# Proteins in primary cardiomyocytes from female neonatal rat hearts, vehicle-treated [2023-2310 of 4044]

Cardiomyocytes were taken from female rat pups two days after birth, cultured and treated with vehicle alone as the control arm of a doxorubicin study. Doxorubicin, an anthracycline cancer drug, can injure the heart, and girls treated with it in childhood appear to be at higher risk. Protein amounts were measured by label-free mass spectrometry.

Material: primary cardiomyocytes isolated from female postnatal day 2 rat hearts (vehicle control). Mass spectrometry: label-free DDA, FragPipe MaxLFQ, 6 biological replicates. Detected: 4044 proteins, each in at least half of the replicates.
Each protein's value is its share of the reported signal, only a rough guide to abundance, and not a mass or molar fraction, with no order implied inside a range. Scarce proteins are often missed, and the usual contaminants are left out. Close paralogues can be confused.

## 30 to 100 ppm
symbol	protein name
Acot9	Acyl-CoA thioesterase 9
Acsf3	Malonate--CoA ligase ACSF3, mitochondrial
Acss2	Acetyl-coenzyme A synthetase, cytoplasmic
Actr1b	Beta-centractin
Adprh	ADP-ribosylhydrolase ARH1
Adss1	Adenylosuccinate synthetase isozyme 1
Agk	Acylglycerol kinase, mitochondrial
Akap1	A-kinase anchor protein 1, mitochondrial
Akap13	A-kinase anchor protein 13
Akap8	A kinase (PRKA) anchor protein 8
Aldh5a1	Succinate-semialdehyde dehydrogenase
Ap2a2	Adaptor protein complex AP-2, alpha 2 subunit, isoform CRA_a
Ap2s1	AP complex subunit sigma
Appl1	RCG39172
Arg1	Arginase
Arhgef7	Rho guanine nucleotide exchange factor 7, isoform CRA_b
Arid1a	AT rich interactive domain 1A (Swi1 like) (Predicted)
Arsb	Arylsulfatase B
Asns	Asparagine synthetase [glutamine-hydrolyzing]
Atp6v0a1	V-type proton ATPase subunit a
Bag5	BAG family molecular chaperone regulator 5
Bcat1	Branched-chain-amino-acid aminotransferase
Bckdha	2-oxoisovalerate dehydrogenase subunit alpha
Bcl2l1	Bcl-2-like protein 1
Borcs5	BLOC-1-related complex subunit 5
Bpnt1	3'(2'),5'-bisphosphate nucleotidase 1
C12h12orf43	Protein CUSTOS
C4b	Complement component 4, gene 2
Cab39	Calcium binding protein 39 (Predicted), isoform CRA_a
Cbfb	Core-binding factor subunit beta
Ccn1	CCN family member 1
Cd14	Monocyte differentiation antigen CD14
Cd34	CD34 antigen (Predicted)
Cd63	Tetraspanin
Cd82	Tetraspanin
Cdc42ep3	CDC42 effector protein (Rho GTPase binding) 3 (Predicted), isoform CRA_a
Cdipt	CDP-diacylglycerol--inositol 3-phosphatidyltransferase
Cdk5rap3	CDK5 regulatory subunit associated protein 3, isoform CRA_b
Cep170	RCG20491, isoform CRA_b
Cggbp1	CGG triplet repeat binding protein 1 (Predicted)
Chd4	DNA helicase
Ciao2a	Cytosolic iron-sulfur assembly component 2A
Clasp1	CLIP-associating protein 1
Clic2	Chloride intracellular channel protein
Clptm1	Cleft lip and palate associated transmembrane protein 1 (Predicted)
Col6a2	Collagen alpha-2(VI) chain
Cops6	COP9 signalosome complex subunit 6
Cops7b	COP9 (Constitutive photomorphogenic) homolog, subunit 7b (Arabidopsis thaliana) (Predicted), isoform CRA_b
Coro1b	Coronin
Cpne3	Copine-3
Cpt1a	Carnitine O-palmitoyltransferase 1, liver isoform
Creb1	cAMP responsive element binding protein 1, isoform CRA_a
Crym	Ketimine reductase mu-crystallin
Ctbs	Di-N-acetylchitobiase
Ctps1	CTP synthase
Cyrib	Similar to 0910001A06Rik protein (Predicted), isoform CRA_b
Cystm1	Cysteine-rich and transmembrane domain-containing protein 1
Ddc	Aromatic-L-amino-acid decarboxylase
Ddrgk1	DDRGK domain-containing protein 1
Ddx21	Nucleolar RNA helicase 2
Ddx46	Probable ATP-dependent RNA helicase DDX46
Dlgap4	Discs, large homolog-associated protein 4 (Drosophila)
Dnajb2	RCG23817, isoform CRA_b
Dnajc2	DnaJ homolog subfamily C member 2
Dnajc9	DnaJ homolog subfamily C member 9
Dut	Deoxyuridine 5'-triphosphate nucleotidohydrolase
Efl1	Elongation factor-like GTPase 1
Eif2a	Eukaryotic translation initiation factor 2A
Emc1	ER membrane protein complex subunit 1
Emc4	ER membrane protein complex subunit 4
Entpd1	Ectonucleoside triphosphate diphosphohydrolase 1
Eps15	Epidermal growth factor receptor pathway substrate 15, isoform CRA_b
Ergic3	Endoplasmic reticulum-Golgi intermediate compartment protein
Exosc6	RCG51656
F11r	Junctional adhesion molecule A
Fbxo6	F-box only protein 6b, isoform CRA_a
Fech	Ferrochelatase
Fkbp4	Peptidyl-prolyl cis-trans isomerase FKBP4
Fstl1	Follistatin-related protein 1
Fxr2h_predicted	Fragile X mental retardation gene 2, autosomal homolog (Predicted)
Gadd45gip1	Large ribosomal subunit protein mL64
Galk1	Galactokinase
Gimap4	GTPase, IMAP family member 4
Git1	G protein-coupled receptor kinase interactor 1, isoform CRA_a
Gla	Alpha-galactosidase
Gmppb	Mannose-1-phosphate guanylyltransferase catalytic subunit beta
Gna11	Guanine nucleotide-binding protein subunit alpha
Gosr1	Golgi SNAP receptor complex member 1
Gripap1	GRIP1 associated protein 1, isoform CRA_b
Gstm5	Glutathione S-transferase
Gtf2i	General transcription factor II-I
Habp4	Intracellular hyaluronan-binding protein 4
Hbs1l	HBS1-like protein
Hcfc1	Host cell factor 1
Hebp2	Heme-binding protein 2
Hmbs	Porphobilinogen deaminase
Hmgn3	High mobility group nucleosome-binding domain-containing protein 3
Hnrnpul1	Heterogeneous nuclear ribonucleoprotein U-like 1 (Predicted)
Hrc	Histidine rich calcium binding protein, isoform CRA_b
Hscb	Iron-sulfur cluster co-chaperone protein HscB
Iars2_predicted	isoleucine--tRNA ligase
Isyna1	Inositol-3-phosphate synthase 1
Itga6	Integrin alpha-6
Klhl41	Kelch-like protein 41
Kpna3	Importin subunit alpha
Lamb3	Laminin subunit beta-3
Lamtor4	Ragulator complex protein LAMTOR4
Leo1	RNA polymerase-associated protein LEO1
Lgalsl	Galectin
Limd1	LIM domain-containing protein 1
Lsm14a_predicted	LSM14 homolog A (SCD6, S. cerevisiae) (Predicted)
Ltv1	Protein LTV1 homolog
Lyar	Cell growth-regulating nucleolar protein
Lzic	Protein LZIC
Maip1	Uncharacterized protein MGC94335
Man2b1	Alpha-mannosidase
Map1lc3b	RCG51330, isoform CRA_a
Map2k2	Dual specificity mitogen-activated protein kinase kinase 2
Mapk8ip3	C-Jun-amino-terminal kinase-interacting protein 3
Mat2b	Methionine adenosyltransferase 2 subunit beta
Mcee	Methylmalonyl-CoA epimerase, mitochondrial
Mea1	Male-enhanced antigen 1
Mia2	Meningioma expressed antigen 6 (Coiled-coil proline-rich) (Predicted), isoform CRA_b
Minpp1	Multiple inositol polyphosphate phosphatase 1
Mmut	Methylmalonyl-CoA mutase, mitochondrial
Morf4l2	Mortality factor 4-like protein 2
Mpp7	MAGUK p55 subfamily member 7
Mrpl13	Large ribosomal subunit protein uL13m
Mrpl28	Large ribosomal subunit protein bL28m
Mrpl39	Large ribosomal subunit protein mL39
Mrpl46	Large ribosomal subunit protein mL46
Mrpl57	Mitochondrial ribosomal protein 63
Mrpl9	Large ribosomal subunit protein bL9m
Mrps16	Small ribosomal subunit protein bS16m
Mrps25	Small ribosomal subunit protein mS25
Mrps34	Mitochondrial ribosomal protein S34 (Predicted), isoform CRA_a
Msi2	Similar to RNA-binding protein Musashi2-S (Predicted), isoform CRA_a
Myo18a	Unconventional myosin-XVIIIa
Naxe	NAD(P)H-hydrate epimerase
Ncbp2	Nuclear cap-binding protein subunit 2
Ndrg4	Protein NDRG4
Ndufa11	NADH dehydrogenase [ubiquinone] 1 alpha subcomplex subunit 11
Ndufaf2	RGD1560158 (Predicted), isoform CRA_b
Neu1	Sialidase-1
Nhlrc3	NHL repeat-containing protein 3
Nit1	Deaminated glutathione amidase
Nop56	Nucleolar protein 56
Nop58	Nucleolar protein 58
Npepl1	Aminopeptidase-like 1 (Predicted)
Nradd	Death domain-containing membrane protein NRADD
Nrdc	Nardilysin
Nt5c3a	5'-nucleotidase
Nubp1	Cytosolic Fe-S cluster assembly factor NUBP1
Nubp2	Cytosolic Fe-S cluster assembly factor NUBP2
Nudcd3	NudC domain-containing protein 3
Nup210	Nuclear pore membrane glycoprotein 210
Nup43	RCG57407
Ogt	UDP-N-acetylglucosamine--peptide N-acetylglucosaminyltransferase 110 kDa subunit
Oplah	5-oxoprolinase (ATP-hydrolysing), isoform CRA_a
Ovca2	Esterase OVCA2
Oxa1l	RCG23545, isoform CRA_c
Paf1	RNA polymerase II-associated factor 1 homolog
Pafah1b3	Platelet-activating factor acetylhydrolase IB subunit alpha1
Parp3	Poly [ADP-ribose] polymerase
Pcyox1	Prenylcysteine oxidase 1
Pef1	Peflin
Pgp	Glycerol-3-phosphate phosphatase
Pkia	cAMP-dependent protein kinase inhibitor
Plgrkt	Plasminogen receptor (KT)
Pofut2	GDP-fucose protein O-fucosyltransferase 2
Poglut3	KDEL (Lys-Asp-Glu-Leu) containing 2
Pole3	DNA polymerase epsilon subunit 3
Polr1c	DNA-directed RNA polymerases I and III subunit RPAC1
Ppil1	Peptidyl-prolyl cis-trans isomerase
Ppp1cc	Serine/threonine-protein phosphatase
Ppp1r18	Similar to 2310014H01Rik protein (Predicted)
Ppp2r5a	Serine/threonine-protein phosphatase 2A 56 kDa regulatory subunit
Ppp6r1	SAPS domain family, member 1 (Predicted)
Ptrh2	Peptidyl-tRNA hydrolase 2, mitochondrial
Ptrhd1	peptidyl-tRNA hydrolase
Pum1	Pumilio homolog 1
Pxn	Paxillin
Rab22a	RAB22A, member RAS oncogene family (Predicted), isoform CRA_b
Rab31	RAB31, member RAS oncogene family, isoform CRA_a
Rab35	Ras-related protein Rab-35
Rab5a	Ras-related protein Rab-5A
Rabep2	Rab GTPase-binding effector protein 2
Rad23a	UV excision repair protein RAD23
Rbm17	Splicing factor 45
rCG_21906	RCG21906, isoform CRA_b
rCG_22781	Isobutyryl-CoA dehydrogenase, mitochondrial
rCG_23878	Large ribosomal subunit protein eL43
rCG_26466	U5 small nuclear ribonucleoprotein 200 kDa helicase
rCG_32613	SH3 and PX domain-containing protein 2B
rCG_33497	RCG33497, isoform CRA_a
rCG_33752	RCG33752, isoform CRA_a
rCG_34286	Nucleoside diphosphate kinase
rCG_36108	Selenoprotein M
rCG_40545	RCG40545, isoform CRA_c
rCG_41530	RCG41530, isoform CRA_b
rCG_42593	DNA-directed RNA polymerases I and III subunit RPAC2
rCG_43490	RCG43490, isoform CRA_a
rCG_45026	RCG45026, isoform CRA_a
rCG_45759	Protein transport protein sec16
rCG_47614	26 kDa cell surface protein TAPA-1
rCG_47908	Heterogeneous nuclear ribonucleoprotein Q
rCG_49024	Large ribosomal subunit protein mL42
rCG_51603	Dihydroorotate dehydrogenase (quinone), mitochondrial
rCG_53892	RCG53892
rCG_55425	RCG55425
rCG_55995	RCG55995
rCG_56894	RCG56894
rCG_58255	RCG58255
RGD1306643_predicted	Similar to Protein C9orf10 (Predicted), isoform CRA_b
RGD1309871_predicted	Similar to RIKEN cDNA 5730596K20 (Predicted)
RGD1560916_predicted	FUN14 domain-containing protein 2
RGD1561653_predicted	E3 ubiquitin-protein ligase
RGD1564946_predicted	YLP motif-containing protein 1
RGD1565416_predicted	Similar to talin 2 (Predicted), isoform CRA_a
Rmdn1	Regulator of microtubule dynamics protein 1
Romo1	Reactive oxygen species modulator 1
Rpl36a	Large subunit ribosomal protein L36a, isoform CRA_a
Rtn4ip1	NAD(P)H oxidoreductase RTN4IP1, mitochondrial
Rwdd1	RWD domain-containing protein 1
Rwdd4	RWD domain containing 4A, isoform CRA_a
S100a16	Protein S100-A16
Sacm1l	Phosphatidylinositol-3-phosphatase SAC1
Scrib	Protein scribble homolog
Scrn1	Secernin 1, isoform CRA_a
Selenos	Selenoprotein S
Sema4b	Semaphorin-4B
Sf3b1	Splicing factor 3B subunit 1
Slc12a4	Solute carrier family 12, member 4
Slc25a1	Tricarboxylate transport protein, mitochondrial
Slc39a7	Zinc transporter SLC39A7
Smc1a	Structural maintenance of chromosomes protein
Smndc1	Survival of motor neuron-related-splicing factor 30
Sms	Spermine synthase
Smyd1	[histone H3]-lysine(4) N-trimethyltransferase
Snapin	SNARE-associated protein Snapin
Snrpn	Small nuclear ribonucleoprotein-associated protein
Snx15	Sorting nexin-15
Spr	Sepiapterin reductase
Sra1	Steroid receptor RNA activator 1
Srp19	Signal recognition particle 19 kDa protein
Srp9	Signal recognition particle 9 kDa protein
Srpra	Signal recognition particle receptor subunit alpha
Srsf11	Similar to splicing factor p54, isoform CRA_c
Ssu72	RNA polymerase II subunit A C-terminal domain phosphatase SSU72
Stam2	RCG37783
Strn	Striatin
Stxbp1	Syntaxin-binding protein 1
Sumf2	Inactive C-alpha-formylglycine-generating enzyme 2
Sun2	Similar to SUN2 (Predicted), isoform CRA_a
Suox	Sulfite oxidase, mitochondrial
Supt16h	FACT complex subunit
Syngr2	Synaptogyrin
Tcerg1	Transcription elongation regulator 1 (CA150) (Predicted), isoform CRA_a
Tes	Testin
Tesc	Calcineurin B homologous protein 3
Tgfb2	Transforming growth factor beta
Thumpd1	THUMP domain containing 1
Timm10b	Mitochondrial import inner membrane translocase subunit
Timm23-ps8	Mitochondrial import inner membrane translocase subunit TIM23
Tmed1	Interleukin 1 receptor-like 1 ligand, isoform CRA_c
Tmem106b	Transmembrane protein 106B
Tmem30a	Cell cycle control protein
Tmf1	RCG56136, isoform CRA_a
Tsc22d4	TSC22 domain family protein 4
Tspan6	Tetraspanin
Ttc1	Tetratricopeptide repeat protein 1
Ttc9c	Tetratricopeptide repeat protein 9C
Tubb3	Tubulin beta chain
Twf1	Twinfilin-1
Txndc15	Uncharacterized protein RGD1304696
Uba2	SUMO-activating enzyme subunit 2
Ube2g2	Ubiquitin-conjugating enzyme E2 G2
Ubl7	Ubiquitin-like protein 7
Uqcc4	RGD1565784 (Predicted)
Urod	Uroporphyrinogen decarboxylase
Usp47_predicted	Ubiquitin carboxyl-terminal hydrolase
Vps26a	Vacuolar protein sorting 26 (Yeast), isoform CRA_a
Vta1	Vacuolar protein sorting-associated protein VTA1 homolog
Vwa5al1	von Willebrand factor A domain-containing protein 5A
Xpo1	Exportin-1
Ythdf2	YTH domain-containing family protein
Zfp330	Zinc finger protein 330
Znrf2	E3 ubiquitin-protein ligase ZNRF2